Dmel\CG7600 (Protein FAM91A1) in Drosophila melanogaster

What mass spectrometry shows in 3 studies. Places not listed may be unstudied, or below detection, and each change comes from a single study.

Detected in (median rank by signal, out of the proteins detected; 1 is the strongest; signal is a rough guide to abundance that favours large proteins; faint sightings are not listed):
  S2R+ cells — #1200 of 4200 (1 study)
  head — #1900 of 5300 (1 study)
  testis — #3600 of 5700 (1 study)

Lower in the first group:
  Fl(2)d knockdown vs lacZ control knockdown [Drosophila S2R+ cells]: 1.6-fold (n=4)